== Unc13b, Protein unc-13 homolog B, Mus musculus ==

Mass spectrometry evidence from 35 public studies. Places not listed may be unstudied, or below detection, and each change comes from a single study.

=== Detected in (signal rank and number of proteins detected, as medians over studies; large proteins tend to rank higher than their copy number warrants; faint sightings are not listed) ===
  peritoneal fluid	no. 61 of 160 (1 study)
  saliva	no. 760 of 2200 (1 study)
  small intestine	no. 1900 of 6900 (1 study)
  submandibular gland	no. 2000 of 3900 (1 study)
  cerebral cortex	no. 2700 of 7200 (3 studies, 2200 to 5700)
  hippocampus	no. 2700 of 7300 (5 studies, 2000 to 5000)
  colon epithelial cells	no. 3500 of 7700 (1 study)
  sublingual gland	no. 2600 of 3900 (1 study)
  retina	no. 3700 of 7300 (1 study)
  cerebellum	no. 3300 of 6000 (1 study)
  visceral adipose tissue	no. 4300 of 8700 (1 study)
  pancreas	no. 4100 of 7900 (1 study)
  subcutaneous adipose tissue	no. 4500 of 8700 (1 study)
  MIN6 cells	no. 4700 of 8300 (1 study)
  ileum	no. 4200 of 6100 (1 study)
  mast cells	no. 4500 of 6600 (1 study)
  embryo head	no. 4800 of 7400 (1 study)
  primary neurons	no. 5400 of 9200 (1 study)
  cortical neurons	no. 5200 of 8600 (1 study)
  glomeruli	no. 5700 of 9700 (1 study)
  brown adipose tissue	no. 5500 of 7900 (1 study)
  brain	no. 6300 of 9900 (1 study)
  testis	no. 6600 of 9600 (2 studies, 5700 to 7400)

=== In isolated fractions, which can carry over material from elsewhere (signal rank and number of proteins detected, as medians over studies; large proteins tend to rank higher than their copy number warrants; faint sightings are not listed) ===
  striatum, synaptosomes	no. 2200 of 7800 (1 study)

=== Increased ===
  4 weeks vs 1 week of age — brain of C57BL/6J mice — 2.4× (n=9)
  hepatocyte Tsc1 knockout with RagA GTP vs wild type — livers of adult female mice after 24 h fasting — 2.4× (n=4)
  tirapazamine-resistant subline (kept in 5 µM tirapazamine) vs parental line — mouse MH22a hepatoma cells — 1.6× (n=3)
  postnatal day 5 vs day 2 — oocytes isolated from mouse ovaries — 1.9× (n=6)
  NHWD870 (4 mg/kg, 3 weeks) vs untreated — testis of six-week-old male C57 mice — 1.6× (n=3)

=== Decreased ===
  CDAHFD vs regular chow — liver of mice — 1.5× (n=6)
  high-fat diet vs normal chow diet — liver of mice — 1.7× (n=8)
  IL-4 vs untreated — cultured primary mouse mast cells — 1.7× (n=4)
  IgE and IL-4 vs untreated — cultured primary mouse mast cells — 2.1× (n=4)
  IgE and IL-33 vs untreated — cultured primary mouse mast cells — 2.1× (n=4)
  IL-4 and IL-33 vs untreated — cultured primary mouse mast cells — 3.3× (n=4)
  IgE, IL-4 and IL-33 vs untreated — cultured primary mouse mast cells — 3.5× (n=4)
  4F mini-oocytes (day 21) vs in vivo fully grown oocytes — oocyte-like cells (mini-oocytes) induced in culture from mouse embryonic stem cells vs fully grown oocytes collected from ovaries of mice — 2.7× (n=3)
  8F mini-oocytes (day 21) vs in vivo fully grown oocytes — oocyte-like cells (mini-oocytes) induced in culture from mouse embryonic stem cells vs fully grown oocytes collected from ovaries of mice — 3.6× (n=3)

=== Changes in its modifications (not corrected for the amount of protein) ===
  S1262 phosphorylation (Q9Z1N9): 72 h of epiblast-like cell induction vs untreated — mouse embryonic stem cells (E14TG2a) differentiated towards epiblast-like cells — quantified only in 0 min (n=4)
  S1262 phosphorylation (Q9Z1N9): pilocarpine-induced status epilepticus vs mock treatment, both 4 h after, diazepam given to both — hippocampus of adult male C57BL/6N mice — 1.3× lower (n=4)